**Fructose-bisphosphate aldolase 5, cytosolic (FBA5) in Arabidopsis thaliana [O65581]**

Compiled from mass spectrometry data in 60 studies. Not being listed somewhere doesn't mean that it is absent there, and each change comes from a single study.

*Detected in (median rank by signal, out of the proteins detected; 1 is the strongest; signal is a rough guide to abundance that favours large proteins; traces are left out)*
- seedling (Arabidopsis thaliana with Actinacidiphila bryophytorum) [rank 72 of 2400 (1 study)]
- seedling (Arabidopsis thaliana with Actinacidiphila cocklensis) [rank 78 of 2400 (1 study)]
- leaf [rank 150 of 2100 (17 studies, middle half 120 to 280)]
- rosette [rank 190 of 2500 (5 studies, 110 to 310)]
- whole plant [rank 410 of 4800 (4 studies, 220 to 1300)]
- shoot [rank 410 of 4100 (6 studies, 36 to 3500)]
- seedling [rank 420 of 4100 (16 studies, middle half 230 to 820)]
- leaf epidermis (Arabidopsis thaliana with Fusarium graminearum) [rank 610 of 3600 (1 study)]
- leaf epidermis [rank 970 of 3700 (1 study)]
- seed [rank 1900 of 7800 (1 study)]

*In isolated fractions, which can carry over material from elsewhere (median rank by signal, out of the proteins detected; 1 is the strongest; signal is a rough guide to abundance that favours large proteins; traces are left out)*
- leaf, soluble fraction [rank 120 of 2000 (2 studies, 100 to 130)]
- leaf, membranes [rank 210 of 2600 (1 study)]
- leaf, cell wall [rank 200 of 2300 (1 study)]
- leaf, apoplastic fluid [rank 170 of 1300 (1 study)]
- leaf, ammonium sulfate fraction [rank 170 of 1300 (1 study)]
- leaf nuclei, nuclear extract [rank 240 of 1600 (1 study)]
- leaf apoplast, apoplastic fluid [rank 320 of 1800 (1 study)]
- leaf apoplast, apoplastic fluid (Arabidopsis thaliana with Albugo laibachii) [rank 380 of 2000 (1 study)]
- chloroplasts [rank 720 of 3700 (1 study)]
- leaf apoplast, apoplastic fluid (Arabidopsis thaliana with Albugo candida) [rank 540 of 2000 (1 study)]

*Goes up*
- G. diazotrophicus PAL5 volatiles (21 days) vs no volatiles — roots of Arabidopsis thaliana seedlings — quantified only in bacterial volatiles (n=3)
- 48 h white light vs 0 h (etiolated) — whole seedlings of Arabidopsis thaliana Col-0 grown 3 days in the dark — 3.7× (n=3)
- 72 h white light vs 0 h (etiolated) — whole seedlings of Arabidopsis thaliana Col-0 grown 3 days in the dark — 4.8× (n=3)
- 96 h white light vs 0 h (etiolated) — whole seedlings of Arabidopsis thaliana Col-0 grown 3 days in the dark — 5.1× (n=3)
- carbon starvation vs control with carbon — Arabidopsis thaliana Col-0 plants — 1.6× (n=4)
- nitrogen starvation vs control with nitrogen — Arabidopsis thaliana Col-0 plants — 1.8× (n=4)
- carbon starvation vs control with carbon, in atg5 knockout — Arabidopsis thaliana plants — 1.8× (n=4)
- carbon starvation vs control with carbon, in atg8 nine-gene mutant — Arabidopsis thaliana plants — 1.5× (n=4)

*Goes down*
- iron deficiency vs control — rosette leaves of hydroponically grown Arabidopsis thaliana Col-0 plants — 1.9× (n=4)
- simultaneous copper and iron deficiency vs control — rosette leaves of hydroponically grown Arabidopsis thaliana Col-0 plants — 1.8× (n=4)
- amiNAA10 knockdown vs wild type — leaves of Arabidopsis thaliana — 2.2× (n=3)
- pNHP1 line vs wild type — leaves of 28-day-old Arabidopsis thaliana plants — 1.7× (n=3)
- pNHP2 line vs wild type — leaves of 28-day-old Arabidopsis thaliana plants — 1.7× (n=3)
- imbibed (48 h) vs after-ripened seeds, monosomal fraction — seeds of Arabidopsis thaliana accession Cvi-0 — quantified only in Cvi AR mono (n=3)
- clpc1 mutant vs wild type — seedlings of Arabidopsis thaliana Col-0 — 1.8× (n=3)
- gun1-101 clpc1 double mutant (20 days) vs wild type (11 days) — seedlings of Arabidopsis thaliana Col-0 — 2.8× (n=3)
- 150 mM NaCl for 2 days vs untreated, in Col-0 — seedlings of Arabidopsis thaliana Col-0 — 4.3× (n=3)
- snap33-1 mutant vs wild type — 12-day-old Arabidopsis thaliana seedlings — 1.9× (n=3)
- lincomycin vs untreated, in Col-0 — 6-day-old Arabidopsis thaliana Col-0 seedlings — quantified only in Col-0 control (n=3)
- lincomycin vs untreated, in gun1-102 mutant — 6-day-old Arabidopsis thaliana gun1-102 mutant seedlings — quantified only in gun1 control (n=3)
- var1-1 mutant vs wild type, under cold stress at 12 °C — whole Arabidopsis thaliana plants — 10× (n=3)
- proUBQ10::sfGFP-MfnG (OMY-producing) vs wild type — shoots of 14-day-old Arabidopsis thaliana seedlings grown on MS Gelzan plates — 3.2× (n=3)

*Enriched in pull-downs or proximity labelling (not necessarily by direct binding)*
- GBPL3-TurboID-3HA pull-down vs wild-type control pull-down — streptavidin pull-downs from biotin-treated 7-day-old Arabidopsis thaliana seedlings — 2.6× (n=2)
- RGA-TurboID pull-down vs GFP-TurboID control — streptavidin pull-downs from Arabidopsis thaliana seedlings expressing RGA-TurboID vs streptavidin pull-downs from Arabidopsis thaliana seedlings expressing GFP-TurboID — 2.2× (n=3)